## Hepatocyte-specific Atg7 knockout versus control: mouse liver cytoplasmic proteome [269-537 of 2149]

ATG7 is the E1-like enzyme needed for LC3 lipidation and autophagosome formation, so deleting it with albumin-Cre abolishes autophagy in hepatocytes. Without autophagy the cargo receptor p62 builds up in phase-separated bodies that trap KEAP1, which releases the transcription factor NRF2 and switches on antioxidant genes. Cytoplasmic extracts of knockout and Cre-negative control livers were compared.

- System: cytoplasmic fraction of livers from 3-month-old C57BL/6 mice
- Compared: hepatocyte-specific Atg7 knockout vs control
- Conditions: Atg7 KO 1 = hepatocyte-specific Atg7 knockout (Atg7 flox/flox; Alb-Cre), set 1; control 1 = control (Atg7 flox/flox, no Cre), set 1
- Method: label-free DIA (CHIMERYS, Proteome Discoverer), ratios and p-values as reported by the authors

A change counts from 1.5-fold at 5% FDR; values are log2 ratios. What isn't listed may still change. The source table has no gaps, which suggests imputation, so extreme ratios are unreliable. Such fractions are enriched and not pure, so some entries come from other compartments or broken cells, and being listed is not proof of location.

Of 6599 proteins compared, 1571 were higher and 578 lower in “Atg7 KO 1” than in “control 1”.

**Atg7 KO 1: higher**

| gene name | protein name | log2 fold change |
| --- | --- | --- |
| Dpysl3 | Dihydropyrimidinase-related protein 3 | +3.3 |
| G6pdx | Glucose-6-phosphate 1-dehydrogenase X | +3.3 |
| Cygb | Cytoglobin | +3.3 |
| Arl6ip5 | PRA1 family protein 3 | +3.3 |
| Cc2d1b | Coiled-coil and C2 domain-containing protein 1B | +3.3 |
| Keap1 | Kelch-like ECH-associated protein 1 | +3.3 |
| Tmem62 | Transmembrane protein 62 | +3.2 |
| Bag2 | BAG family molecular chaperone regulator 2 | +3.2 |
| Map1lc3b | Microtubule-associated protein 1 light chain 3 beta | +3.2 |
| Lxn | Latexin | +3.2 |
| Mcm2 | DNA replication licensing factor MCM2 | +3.2 |
| Spp2 | Secreted phosphoprotein 24 | +3.2 |
| Abhd4 | (Lyso)-N-acylphosphatidylethanolamine lipase | +3.2 |
| Myh14 | Myosin-14 | +3.2 |
| Niban2 | Protein Niban 2 | +3.2 |
| Mcm7 | DNA replication licensing factor MCM7 | +3.2 |
| Cd34 | Hematopoietic progenitor cell antigen CD34 | +3.2 |
| Bco1 | Beta,beta-carotene 15,15'-dioxygenase | +3.2 |
| Ap1g2 | AP-1 complex subunit gamma-like 2 | +3.2 |
| Endod1 | Endonuclease domain-containing 1 protein | +3.2 |
| Entpd2 | Ectonucleoside triphosphate diphosphohydrolase 2 | +3.2 |
| Pcyox1l | Prenylcysteine oxidase 1-like | +3.2 |
| Ovca2 | Esterase OVCA2 | +3.2 |
| Ppp1r9b | Neurabin-2 | +3.2 |
| Lysmd2 | LysM and putative peptidoglycan-binding domain-containing protein 2 | +3.2 |
| Frk | Tyrosine-protein kinase FRK | +3.2 |
| Oxct1 | Succinyl-CoA:3-ketoacid coenzyme A transferase 1, mitochondrial | +3.1 |
| Col3a1 | Collagen alpha-1(III) chain | +3.1 |
| Serpinb6 | Serpin B6 | +3.1 |
| Mfsd5 | Molybdate-anion transporter | +3.1 |
| Tor2a | Torsin-2A | +3.1 |
| Tmem176b | Transmembrane protein 176B | +3.1 |
| Cand2 | Cullin-associated NEDD8-dissociated protein 2 | +3.1 |
| Ephx1 | Epoxide hydrolase 1 | +3.1 |
| Ugdh | UDP-glucose 6-dehydrogenase | +3.1 |
| Wipf1 | WAS/WASL-interacting protein family member 1 | +3.1 |
| Stk10 | Serine/threonine-protein kinase 10 | +3.1 |
| Siglec1 | Sialoadhesin | +3.1 |
| B3galt6 | Beta-1,3-galactosyltransferase 6 | +3.1 |
| Mical1 | [F-actin]-monooxygenase MICAL1 | +3.0 |
| Cstb | Cystatin-B | +3.0 |
| Lsp1 | Lymphocyte-specific protein 1 | +3.0 |
| Dennd6a | Protein DENND6A | +3.0 |
| Cd180 | CD180 antigen | +3.0 |
| Ezr | Ezrin | +3.0 |
| H2-DMb1 | Class II histocompatibility antigen, M beta 1 chain | +3.0 |
| Pbxip1 | Pre-B-cell leukemia transcription factor-interacting protein 1 | +3.0 |
| Anxa5 | Annexin A5 | +3.0 |
| Cd14 | Monocyte differentiation antigen CD14 | +3.0 |
| Rhpn2 | Rhophilin-2 | +3.0 |
| Adgre5 | Adhesion G protein-coupled receptor E5 | +3.0 |
| H2-Ab1 | H-2 class II histocompatibility antigen, A beta chain | +3.0 |
| C1qa | Complement C1q subcomponent subunit A | +3.0 |
| Tsku | Tsukushi | +3.0 |
| Vcam1 | Vascular cell adhesion protein 1 | +3.0 |
| Col14a1 | Collagen alpha-1(XIV) chain | +3.0 |
| Panx1 | Pannexin-1 | +3.0 |
| Gprc5c | G-protein coupled receptor family C group 5 member C | +3.0 |
| Tgfbi | Transforming growth factor-beta-induced protein ig-h3 | +3.0 |
| Ncf2 | Neutrophil cytosol factor 2 | +3.0 |
| Lacc1 | Purine nucleoside phosphorylase LACC1 | +3.0 |
| Tnfaip8 | Tumor necrosis factor alpha-induced protein 8 | +3.0 |
| Gmds | GDP-mannose 4,6 dehydratase | +3.0 |
| Rrm2 | Ribonucleoside-diphosphate reductase subunit M2 | +3.0 |
| Mfge8 | Lactadherin | +3.0 |
| Abcg8 | ATP-binding cassette sub-family G member 8 | +3.0 |
| Oas2 | 2'-5'-oligoadenylate synthase 2 | +3.0 |
| Mcm4 | DNA replication licensing factor MCM4 | +3.0 |
| Spg11 | Spatacsin | +2.9 |
| Trim12a | Tripartite motif-containing protein 12A | +2.9 |
| Hp | Haptoglobin | +2.9 |
| Rtn4 | Reticulon-4 | +2.9 |
| Pycr2 | Pyrroline-5-carboxylate reductase 2 | +2.9 |
| Plcg2 | 1-phosphatidylinositol 4,5-bisphosphate phosphodiesterase gamma-2 | +2.9 |
| C2 | Complement C2 | +2.9 |
| Tap2 | Antigen peptide transporter 2 | +2.9 |
| Eif4e3 | Eukaryotic translation initiation factor 4E type 3 | +2.9 |
| Fkbp10 | Peptidyl-prolyl cis-trans isomerase FKBP10 | +2.9 |
| Tex264 | Testis-expressed protein 264 homolog | +2.9 |
| Mcm6 | DNA replication licensing factor MCM6 | +2.9 |
| Prelp | Prolargin | +2.9 |
| Gpnmb | Transmembrane glycoprotein NMB | +2.9 |
| Unc93b1 | Protein unc-93 homolog B1 | +2.9 |
| Sptlc1 | Serine palmitoyltransferase 1 | +2.9 |
| Dnajc10 | DnaJ homolog subfamily C member 10 | +2.9 |
| Mcm5 | DNA replication licensing factor MCM5 | +2.9 |
| Tbc1d1 | TBC1 domain family member 1 | +2.9 |
| Hcls1 | Hematopoietic lineage cell-specific protein | +2.9 |
| Qsox2 | Sulfhydryl oxidase 2 | +2.8 |
| Crtap | Cartilage-associated protein | +2.8 |
| Hps1 | BLOC-3 complex member HPS1 | +2.8 |
| Fntb | Protein farnesyltransferase subunit beta | +2.8 |
| Trim32 | E3 ubiquitin-protein ligase TRIM32 | +2.8 |
| Cyp2c55 | Cytochrome P450 2C55 | +2.8 |
| Plaat3 | Phospholipase A and acyltransferase 3 | +2.8 |
| Prkar1a | cAMP-dependent protein kinase type I-alpha regulatory subunit | +2.8 |
| Pfkp | ATP-dependent 6-phosphofructokinase, platelet type | +2.8 |
| Trim34b | E3 ubiquitin-protein ligase TRIM34B | +2.8 |
| Blvrb | Flavin reductase (NADPH) | +2.8 |
| Epdr1 | Mammalian ependymin-related protein 1 | +2.8 |
| Pigx | GPI alpha-1,4-mannosyltransferase I, stabilizing subunit | +2.8 |
| Entpd5 | Ectonucleoside triphosphate diphosphohydrolase 5 | +2.8 |
| Ggt1 | Glutathione hydrolase 1 proenzyme | +2.7 |
| Sptlc2 | Serine palmitoyltransferase 2 | +2.7 |
| Myo1f | Unconventional myosin-If | +2.7 |
| Bloc1s6 | Biogenesis of lysosome-related organelles complex 1 subunit 6 | +2.7 |
| Ptrh1 | Probable peptidyl-tRNA hydrolase | +2.7 |
| H2ax | Histone H2AX | +2.7 |
| Mfsd10 | Major facilitator superfamily domain-containing protein 10 | +2.7 |
| Ubqln2 | Ubiquilin-2 | +2.7 |
| Mlkl | Mixed lineage kinase domain-like protein | +2.7 |
| Agpat1 | 1-acyl-sn-glycerol-3-phosphate acyltransferase alpha | +2.7 |
| Tmf1 | TATA element modulatory factor | +2.7 |
| Epb41l1 | Band 4.1-like protein 1 | +2.7 |
| Wls | Protein wntless homolog | +2.7 |
| Cpb2 | Carboxypeptidase B2 | +2.7 |
| Mettl9 | Protein-L-histidine N-pros-methyltransferase | +2.7 |
| Gstm1 | Glutathione S-transferase Mu 1 | +2.7 |
| Ift22 | Intraflagellar transport protein 22 homolog | +2.7 |
| Tapbp | Tapasin | +2.7 |
| Lpin3 | Phosphatidate phosphatase LPIN3 | +2.7 |
| Cbx5 | Chromobox protein homolog 5 | +2.7 |
| Pdpr | Pyruvate dehydrogenase phosphatase regulatory subunit, mitochondrial | +2.7 |
| Slc35d1 | Nucleotide sugar transporter SLC35D1 | +2.7 |
| Art4 | Ecto-ADP-ribosyltransferase 4 | +2.7 |
| Marcks | Myristoylated alanine-rich C-kinase substrate | +2.7 |
| Cbr1 | Carbonyl reductase [NADPH] 1 | +2.7 |
| Tor4a | Torsin-4A | +2.6 |
| Gabarapl2 | Gamma-aminobutyric acid receptor-associated protein-like 2 | +2.6 |
| Ppp1r18 | Phostensin | +2.6 |
| Spats2 | Spermatogenesis-associated serine-rich protein 2 | +2.6 |
| Serpinh1 | Serpin H1 | +2.6 |
| Itih3 | Inter-alpha-trypsin inhibitor heavy chain H3 | +2.6 |
| Tap1 | Antigen peptide transporter 1 | +2.6 |
| Camlg | Guided entry of tail-anchored proteins factor CAMLG | +2.6 |

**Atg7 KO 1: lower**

| gene | protein | log2 fold change |
| --- | --- | --- |
| Ghr | Growth hormone receptor | -1.7 |
| Ces3b | Carboxylesterase 3B | -1.7 |
| Bckdha | 2-oxoisovalerate dehydrogenase subunit alpha, mitochondrial | -1.7 |
| Cyp2e1 | Cytochrome P450 2E1 | -1.7 |
| Apoa5 | Apolipoprotein A-V | -1.7 |
| Slc22a7 | Solute carrier family 22 member 7 | -1.7 |
| Rin3 | Ras and Rab interactor 3 | -1.7 |
| Slc47a1 | Multidrug and toxin extrusion protein 1 | -1.7 |
| Sdr42e1 | Short-chain dehydrogenase/reductase family 42E member 1 | -1.6 |
| Ttc36 | Tetratricopeptide repeat protein 36 | -1.6 |
| Ggact | Gamma-glutamylaminecyclotransferase | -1.6 |
| Gnmt | Glycine N-methyltransferase | -1.6 |
| Vwa8 | von Willebrand factor A domain-containing protein 8 | -1.6 |
| Sardh | Sarcosine dehydrogenase, mitochondrial | -1.6 |
| Abca8b | ABC-type organic anion transporter ABCA8B | -1.6 |
| Hykk | Hydroxylysine kinase | -1.6 |
| Nherf1 | Na(+)/H(+) exchange regulatory cofactor NHE-RF1 | -1.6 |
| Mcu | Calcium uniporter protein, mitochondrial | -1.6 |
| Ctsf | Cathepsin F | -1.6 |
| Igfals | Insulin-like growth factor-binding protein complex acid labile subunit | -1.6 |
| Slc26a1 | Sulfate anion transporter 1 | -1.6 |
| Ppm1k | Protein phosphatase Mn(2+)-dependent 1K | -1.6 |
| Tst | Thiosulfate sulfurtransferase | -1.6 |
| Lims2 | LIM and senescent cell antigen-like-containing domain protein 2 | -1.6 |
| Gys2 | Glycogen [starch] synthase, liver | -1.6 |
| Plin5 | Perilipin-5 | -1.5 |
| Haao | 3-hydroxyanthranilate 3,4-dioxygenase | -1.5 |
| Aspdh | Aspartate dehydrogenase domain-containing protein | -1.5 |
| Fga | Fibrinogen alpha chain | -1.5 |
| Nnt | NAD(P) transhydrogenase, mitochondrial | -1.5 |
| Prodh2 | Hydroxyproline dehydrogenase | -1.5 |
| Acp5 | Tartrate-resistant acid phosphatase type 5 | -1.5 |
| Asgr1 | Asialoglycoprotein receptor 1 | -1.5 |
| Nlrx1 | NLR family member X1 | -1.5 |
| Uqcc5 | Ubiquinol-cytochrome c reductase complex assembly factor 5 | -1.5 |
| Dmgdh | Dimethylglycine dehydrogenase, mitochondrial | -1.5 |
| Txnrd2 | Thioredoxin reductase 2, mitochondrial | -1.5 |
| Crot | Peroxisomal carnitine O-octanoyltransferase | -1.5 |
| Atpaf2 | ATP synthase mitochondrial F1 complex assembly factor 2 | -1.5 |
| C8g | Complement component C8 gamma chain | -1.5 |
| Cbs | Cystathionine beta-synthase | -1.5 |
| Tspan31 | Tetraspanin-31 | -1.5 |
| Ahcy | Adenosylhomocysteinase | -1.5 |
| Psmb5 | Proteasome subunit beta type-5 | -1.5 |
| F7 | Coagulation factor VII | -1.5 |
| Cobll1 | Cordon-bleu protein-like 1 | -1.5 |
| Trabd | TraB domain-containing protein | -1.5 |
| Met | Hepatocyte growth factor receptor | -1.5 |
| Nars2 | Asparaginyl-tRNA synthetase | -1.5 |
| Fgg | Fibrinogen gamma chain | -1.5 |
| Ergic2 | Endoplasmic reticulum-Golgi intermediate compartment protein 2 | -1.5 |
| Pdk2 | [Pyruvate dehydrogenase (acetyl-transferring)] kinase isozyme 2, mitochondrial | -1.4 |
| Maob | Amine oxidase [flavin-containing] B | -1.4 |
| Amy1 | Alpha-amylase 1 | -1.4 |
| Nat8f2 | N-acetyltransferase family 8 member 2 | -1.4 |
| Slc25a42 | Mitochondrial coenzyme A transporter SLC25A42 | -1.4 |
| Mpc2 | Mitochondrial pyruvate carrier 2 | -1.4 |
| Sfxn2 | Sideroflexin-2 | -1.4 |
| Ptms | Parathymosin | -1.4 |
| Slc25a45 | Solute carrier family 25 member 45 | -1.4 |
| Tlcd2 | TLC domain-containing protein 2 | -1.4 |
| Immp2l | Mitochondrial inner membrane protease subunit 2 | -1.4 |
| Iqgap2 | Ras GTPase-activating-like protein IQGAP2 | -1.4 |
| Cars2 | Probable cysteine--tRNA ligase, mitochondrial | -1.4 |
| Gamt | Guanidinoacetate N-methyltransferase | -1.4 |
| Plpp3 | Phospholipid phosphatase 3 | -1.4 |
| Bltp3b | Bridge-like lipid transfer protein family member 3B | -1.4 |
| Tmem30a | Cell cycle control protein 50A | -1.4 |
| Selenoo | Protein adenylyltransferase SelO, mitochondrial | -1.4 |
| Atg3 | Ubiquitin-like-conjugating enzyme ATG3 | -1.4 |
| Etfrf1 | Electron transfer flavoprotein regulatory factor 1 | -1.4 |
| Hibadh | 3-hydroxyisobutyrate dehydrogenase, mitochondrial | -1.4 |
| Cd82 | CD82 antigen | -1.4 |
| Lin7a | Protein lin-7 homolog A | -1.4 |
| Letmd1 | LETM1 domain-containing protein 1 | -1.4 |
| Afmid | Kynurenine formamidase | -1.4 |
| Ca5a | Carbonic anhydrase 5A, mitochondrial | -1.4 |
| Taok3 | Serine/threonine-protein kinase TAO3 | -1.3 |
| Hmgcs2 | Hydroxymethylglutaryl-CoA synthase, mitochondrial | -1.3 |
| Mlxipl | Carbohydrate-responsive element-binding protein | -1.3 |
| Slc35a3 | UDP-N-acetylglucosamine transporter | -1.3 |
| Clec4g | C-type lectin domain family 4 member G | -1.3 |
| Mrps17 | Small ribosomal subunit protein uS17m | -1.3 |
| Acaa2 | 3-ketoacyl-CoA thiolase, mitochondrial | -1.3 |
| Fads1 | Acyl-CoA (8-3)-desaturase | -1.3 |
| Mmut | Methylmalonyl-CoA mutase, mitochondrial | -1.3 |
| Rap2a | Ras-related protein Rap-2a | -1.3 |
| Slc25a13 | Electrogenic aspartate/glutamate antiporter SLC25A13, mitochondrial | -1.3 |
| Tubgcp3 | Gamma-tubulin complex component 3 | -1.3 |
| Pacsin3 | Protein kinase C and casein kinase II substrate protein 3 | -1.3 |
| Smpd1 | Sphingomyelin phosphodiesterase | -1.3 |
| Dbt | Lipoamide acyltransferase component of branched-chain alpha-keto acid dehydrogenase complex, mitochondrial | -1.3 |
| Ctif | CBP80/20-dependent translation initiation factor | -1.3 |
| Acsl1 | Long-chain-fatty-acid--CoA ligase 1 | -1.3 |
| Mtatp8 | ATP synthase F(0) complex subunit 8 | -1.3 |
| Atp5f1c | ATP synthase F(1) complex subunit gamma, mitochondrial | -1.3 |
| Gcdh | Glutaryl-CoA dehydrogenase, mitochondrial | -1.3 |
| Ogt | UDP-N-acetylglucosamine--peptide N-acetylglucosaminyltransferase 110 kDa subunit | -1.3 |
| Rangap1 | Ran GTPase-activating protein 1 | -1.3 |
| Rbpms2 | RNA-binding protein with multiple splicing 2 | -1.3 |
| Fastkd5 | FAST kinase domain-containing protein 5, mitochondrial | -1.3 |
| Nags | N-acetylglutamate synthase, mitochondrial | -1.3 |
| Clcn2 | Chloride channel protein 2 | -1.2 |
| Mrps5 | Small ribosomal subunit protein uS5m | -1.2 |
| C2cd2l | Phospholipid transfer protein C2CD2L | -1.2 |
| Prodh | Proline dehydrogenase 1, mitochondrial | -1.2 |
| Itpr2 | Inositol 1,4,5-trisphosphate-gated calcium channel ITPR2 | -1.2 |
| Hfe | Hereditary hemochromatosis protein homolog | -1.2 |
| Pcmtd1 | Protein-L-isoaspartate O-methyltransferase domain-containing protein 1 | -1.2 |
| Mif4gd | MIF4G domain-containing protein | -1.2 |
| Sigirr | Single Ig IL-1-related receptor | -1.2 |
| Slc25a15 | Mitochondrial ornithine transporter 1 | -1.2 |
| Tmem126a | Transmembrane protein 126A | -1.2 |
| Hbb-bh1 | Hemoglobin subunit beta-H1 | -1.2 |
| Etnppl | Ethanolamine-phosphate phospho-lyase | -1.2 |
| Atp5mk | ATP synthase F(0) complex subunit k, mitochondrial | -1.2 |
| Slco1b2 | Solute carrier organic anion transporter family member 1B2 | -1.2 |
| Gm4952 | Glycine N-acyltransferase-like protein | -1.2 |
| Ugt3a1 | UDP-glucuronosyltransferase 3A1 | -1.2 |
| Ada | Adenosine deaminase | -1.2 |
| Scarb1 | Scavenger receptor class B member 1 | -1.2 |
| Acadsb | Short/branched chain specific acyl-CoA dehydrogenase, mitochondrial | -1.2 |
| Tmprss6 | Transmembrane protease serine 6 | -1.2 |
| Nudt6 | Nucleoside diphosphate-linked moiety X motif 6 | -1.2 |
| Fads2 | Acyl-CoA 6-desaturase | -1.2 |
| Tpm2 | Tropomyosin beta chain | -1.2 |
| Scly | Selenocysteine lyase | -1.2 |
| Atp5mf | ATP synthase F(0) complex subunit f, mitochondrial | -1.2 |
| Mta2 | Metastasis-associated protein MTA2 | -1.2 |
| Atp5pb | ATP synthase peripheral stalk subunit b, mitochondrial | -1.2 |
| Phyh | Phytanoyl-CoA dioxygenase, peroxisomal | -1.2 |
| Lactb | Serine beta-lactamase-like protein LACTB, mitochondrial | -1.2 |
| Cox7a2l | Cytochrome c oxidase subunit 7A2-like, mitochondrial | -1.2 |
| Ugt3a2 | UDP-glucuronosyltransferase 3A2 | -1.2 |